Title: Mus musculus Hdac1 Histone deacetylase 1 (entries 1 to 187 of 374)

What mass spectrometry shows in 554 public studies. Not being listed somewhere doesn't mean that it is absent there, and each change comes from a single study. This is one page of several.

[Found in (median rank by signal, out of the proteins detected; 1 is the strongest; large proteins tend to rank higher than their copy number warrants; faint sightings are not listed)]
  Th2 cells: rank 320 of 7200 (2 studies, 290 to 350)
  hepatoma cells: rank 390 of 8600 (1 study)
  CD4+ T cells: rank 350 of 6100 (9 studies, middle half 320 to 500)
  spleen T cells: rank 270 of 3300 (1 study)
  Paneth cells (Mus musculus with Salmonella enterica): rank 330 of 4600 (1 study)
  lymph node T cells: rank 410 of 7000 (1 study)
  blood myeloid cells: rank 380 of 6000 (1 study)
  pluripotent stem cells: rank 430 of 7000 (1 study)
  intestinal epithelial cells: rank 440 of 7300 (1 study)
  Paneth cells: rank 360 of 4600 (1 study)
  retinal progenitor cells: rank 370 of 4700 (1 study)
  head: rank 410 of 5800 (1 study)
  posterior presomitic mesoderm: rank 470 of 7400 (1 study)
  spinal cord macrophages: rank 500 of 8400 (1 study)
  activated B cells: rank 500 of 7800 (2 studies, 260 to 730)
  somites: rank 490 of 7500 (1 study)
  gastruloids: rank 410 of 5000 (1 study)
  anterior presomitic mesoderm: rank 510 of 7500 (1 study)
  bone marrow inflammatory monocytes: rank 510 of 6700 (1 study)
  blood basophils: rank 380 of 3700 (1 study)
  spleen B cells: rank 490 of 5900 (2 studies, 470 to 500)
  spinal cord neural stem cells: rank 470 of 5400 (1 study)
  spermatocytes: rank 540 of 7000 (1 study)
  blood progenitor cells: rank 600 of 8300 (1 study)
  activated T cells: rank 320 of 2300 (1 study)
  embryonic stem cells: rank 490 of 4900 (24 studies, middle half 400 to 710)
  mIMCD-3 cells: rank 510 of 5100 (2 studies, 350 to 660)
  leukemia stem cells: rank 560 of 6100 (2 studies, 340 to 780)
  fetal liver HSPCs: rank 450 of 3800 (1 study)
  CD8+ T cells: rank 580 of 6100 (14 studies, middle half 440 to 780)
  activated splenocytes: rank 530 of 5000 (1 study)
  cytotoxic T cells: rank 610 of 6600 (5 studies, 540 to 620)
  γδT17 cells: rank 590 of 6100 (1 study)
  thymus: rank 670 of 7800 (3 studies, 320 to 1100)
  MutuDC cells: rank 660 of 6400 (1 study)
  N9 microglia: rank 660 of 6300 (1 study)
  bone marrow: rank 570 of 4400 (4 studies, 460 to 640)
  microglia: rank 650 of 5600 (10 studies, middle half 450 to 870)
  large intestine: rank 740 of 7300 (1 study)
  hematopoietic progenitor cells: rank 710 of 6600 (1 study)
  bone marrow monocytes: rank 560 of 4100 (1 study)
  fibroblasts: rank 710 of 6400 (2 studies, 550 to 870)
  bone marrow neutrophils: rank 550 of 3700 (4 studies, 370 to 1100)
  nucleus pulposus: rank 600 of 4300 (1 study)
  T cells: rank 660 of 5100 (4 studies, 200 to 910)
  NSC-34 cells: rank 750 of 6300 (1 study)
  forebrain: rank 820 of 7600 (1 study)
  naive CD8+ T cells: rank 650 of 4700 (2 studies, 300 to 1000)
  marginal zone B cells: rank 680 of 4900 (1 study)
  round spermatids: rank 760 of 6100 (2 studies, 660 to 870)
  splenic marginal zone B cells: rank 680 of 4900 (1 study)
  B cells: rank 760 of 6000 (3 studies, 560 to 920)
  bone marrow pro/pre-B cells: rank 640 of 4200 (1 study)
  spermatogonia: rank 770 of 5900 (2 studies, 400 to 1100)
  spleen: rank 780 of 6100 (13 studies, middle half 560 to 1000)
  Neuro-2a cells: rank 840 of 6900 (3 studies, 750 to 850)
  cortical thymic epithelial cells: rank 550 of 2900 (1 study)
  CGR8 cells: rank 790 of 6000 (1 study)
  natural killer cells: rank 690 of 4600 (2 studies, 350 to 1000)
  Ba/F3 cells: rank 740 of 4900 (3 studies, 610 to 770)
  AML cells: rank 790 of 5600 (1 study)
  small cell lung cancer cells: rank 810 of 5700 (1 study)
  Th17 cells: rank 730 of 4600 (2 studies, 700 to 760)
  dorsal root ganglion macrophages: rank 470 of 1900 (1 study)
  tail tendon: rank 520 of 2300 (1 study)
  calvarial osteoblasts: rank 770 of 4800 (1 study)
  pre-B cells: rank 610 of 3000 (2 studies, 590 to 630)
  Hoxb8 progenitor cells: rank 770 of 4800 (1 study)
  cardiac endothelial cells: rank 530 of 2100 (1 study)
  lung tumor: rank 830 of 5000 (2 studies, 550 to 1100)
  immortalized macrophages: rank 690 of 3400 (2 studies, 530 to 850)
  pancreatic epithelial cells: rank 870 of 5400 (1 study)
  neural progenitor cells: rank 820 of 4600 (2 studies, 600 to 1000)
  BV-2 cells: rank 950 of 6100 (4 studies, 580 to 1500)
  liver endothelial cells: rank 780 of 4100 (1 study)
  colon epithelium (Mus musculus with Citrobacter rodentium): rank 980 of 6300 (1 study)
  Y1 cells: rank 720 of 3400 (1 study)
  preosteoclasts: rank 930 of 5600 (1 study)
  blastocyst: rank 800 of 4200 (5 studies, 350 to 910)
  glomerular endothelial cells: rank 790 of 4000 (1 study)
  lung neutrophils: rank 790 of 4000 (2 studies, 670 to 920)
  lung adenocarcinoma cells: rank 950 of 5500 (1 study)
  neural stem cells: rank 780 of 3600 (4 studies, 300 to 1600)
  T-cell blasts: rank 850 of 4100 (1 study)
  pancreatic cancer organoids: rank 960 of 5100 (1 study)
  lineage-negative bone marrow cells: rank 860 of 4000 (1 study)
  testis: rank 980 of 5100 (8 studies, middle half 770 to 1400)
  tenocytes: rank 1100 of 6200 (1 study)
  primary myoblasts: rank 990 of 5000 (2 studies, 950 to 1000)
  stomach: rank 1200 of 7700 (3 studies, 1100 to 1400)
  embryonic fibroblasts: rank 990 of 4800 (24 studies, middle half 840 to 1300)
  splenic CD4+ T cells: rank 590 of 1700 (1 study)
  KP-1 cells: rank 860 of 3600 (1 study)
  muscle satellite cells: rank 750 of 2700 (1 study)
  cortical GFP-negative cells: rank 920 of 3900 (2 studies, 830 to 1000)
  alveolar type 2 cells: rank 890 of 3700 (1 study)
  LM3 cells: rank 1100 of 5800 (1 study)
  cultured microglia: rank 1200 of 7000 (1 study)
  Hoxb8-FL cells: rank 760 of 2600 (1 study)
  intestinal organoids: rank 1000 of 4600 (3 studies, 920 to 3500)
  peritoneal macrophages: rank 1200 of 6800 (1 study)
  mesangial cells: rank 880 of 3500 (1 study)
  bone marrow-derived dendritic cells: rank 800 of 2900 (2 studies, 600 to 1000)
  cortical astrocytes: rank 1200 of 6500 (1 study)
  gonadal adipose tissue: rank 1200 of 6400 (1 study)
  neuroblastoma tumor: rank 1400 of 8200 (2 studies, 1200 to 1500)
  intestine: rank 1300 of 7600 (3 studies, 1100 to 3000)
  ML-1 cells: rank 1300 of 7000 (1 study)
  liver sinusoidal endothelial cells: rank 1200 of 6500 (1 study)
  IMG microglial cells: rank 1400 of 7700 (2 studies, 980 to 1700)
  retina: rank 1100 of 5300 (8 studies, middle half 870 to 1800)
  Hepa 1-6 cells: rank 1200 of 6100 (2 studies, 990 to 1400)
  gastric epithelial cells: rank 1000 of 4400 (1 study)
  glomeruli: rank 1600 of 9700 (1 study)
  dendritic cells: rank 380 of 560 (1 study)
  diaphragm: rank 1200 of 6100 (1 study)
  colon crypt stem cells: rank 640 of 1600 (1 study)
  embryo: rank 1200 of 5400 (2 studies, 400 to 2000)
  neural retina: rank 1300 of 6200 (2 studies, 890 to 1700)
  kidney medullary cells: rank 1100 of 4200 (1 study)
  cone photoreceptors: rank 550 of 1100 (1 study)
  pancreatic cancer cells: rank 1400 of 7100 (1 study)
  hematopoietic stem cells: rank 650 of 1500 (3 studies, 260 to 940)
  small intestine: rank 1300 of 6000 (2 studies, 1100 to 1500)
  8-cell embryo: rank 1000 of 3900 (2 studies, 910 to 1200)
  Hoxb8-derived neutrophils: rank 1100 of 3900 (1 study)
  lung: rank 1300 of 5700 (18 studies, middle half 1200 to 1600)
  colon absorptive progenitor cells: rank 700 of 1600 (1 study)
  NIH-3T3 cells: rank 1200 of 4900 (7 studies, 610 to 1800)
  RAW264.7 cells: rank 1200 of 4900 (5 studies, 680 to 2100)
  peritoneal mast cells: rank 1200 of 4700 (1 study)
  muscle: rank 1000 of 3500 (1 study)
  podocytes: rank 1300 of 5500 (2 studies, 1000 to 1600)
  ileum: rank 1100 of 3600 (2 studies, 770 to 1400)
  morula: rank 880 of 2400 (4 studies, 660 to 1100)
  splenic red pulp macrophages: rank 1400 of 6400 (1 study)
  bone marrow-derived macrophages: rank 1200 of 4300 (12 studies, middle half 840 to 1600)
  B16-F10 cells: rank 1500 of 7400 (1 study)
  bone marrow-derived dendritic cells (Mus musculus with Murine coronavirus): rank 920 of 2600 (1 study)
  cecum: rank 1200 of 4200 (1 study)
  skin fibroblasts: rank 1300 of 5400 (1 study)
  colon: rank 1100 of 3400 (9 studies, middle half 1000 to 1200)
  proximal colon: rank 1400 of 5900 (1 study)
  Pfa1 embryonic fibroblasts: rank 820 of 1900 (1 study)
  peritoneal exudate cells: rank 1300 of 4700 (1 study)
  distal colon: rank 1500 of 6000 (1 study)
  subcutaneous white adipose tissue: rank 1500 of 5900 (2 studies, 1100 to 1800)
  colon enterocytes: rank 730 of 1500 (1 study)
  mammary tumor cells: rank 980 of 2700 (1 study)
  MEF cells: rank 1400 of 5100 (1 study)
  rod photoreceptors: rank 620 of 1100 (1 study)
  GT1-7 cells: rank 1200 of 3700 (1 study)
  liver-recruited macrophages: rank 1300 of 4600 (1 study)
  preCFU-E bone marrow progenitors: rank 1300 of 4400 (1 study)
  hepatocellular carcinoma tumor: rank 640 of 1100 (1 study)
  colon epithelial cells: rank 1300 of 4700 (5 studies, 670 to 1700)
  KPK cells: rank 1200 of 3700 (1 study)
  LLC cells: rank 1400 of 5500 (1 study)
  aorta: rank 1300 of 4400 (3 studies, 1100 to 2000)
  iKras PDAC cells: rank 1400 of 5100 (1 study)
  C2C12 cells: rank 1600 of 6100 (2 studies, 620 to 2500)
  monocytic MDSCs: rank 880 of 1900 (1 study)
  cortical projection neurons: rank 770 of 1400 (1 study)
  pericytes: rank 1500 of 5000 (1 study)
  J774A.1 cells: rank 1600 of 5900 (1 study)
  osteoclasts: rank 1200 of 3400 (1 study)
  granulosa cells: rank 1200 of 3200 (1 study)
  macrophages: rank 1500 of 5500 (2 studies, 1000 to 2100)
  CLU177 cells: rank 1300 of 4100 (1 study)
  immortalized bone marrow-derived macrophages: rank 1400 of 4800 (4 studies, 1300 to 2500)
  preMegE bone marrow progenitors: rank 1400 of 4200 (1 study)
  B16 cells: rank 1600 of 5600 (1 study)
  EpH4 cells: rank 890 of 1800 (1 study)
  spinal cord stem cell cultures: rank 1500 of 4900 (1 study)
  induced regulatory T cells: rank 1300 of 3800 (1 study)
  skin: rank 1100 of 2600 (3 studies, 570 to 1700)
  synovial fluid cells: rank 1200 of 3100 (1 study)
  ovary: rank 1800 of 6900 (2 studies, 1600 to 2000)
  forearm bone: rank 1700 of 6400 (1 study)
  calvaria: rank 1500 of 4600 (1 study)
  activated CD4+ T cells: rank 1500 of 4400 (1 study)
  BMA3.1A7 cells: rank 1700 of 5500 (1 study)
  mammary xenograft tumor (Homo sapiens with Mus musculus): rank 2000 of 8100 (1 study)
  glomerulus: rank 1500 of 4200 (5 studies, 1100 to 3200)
  embryo head: rank 2000 of 7400 (1 study)
  colon secretory progenitor cells: rank 780 of 1100 (1 study)
  jejunum: rank 1700 of 5400 (3 studies, 610 to 1900)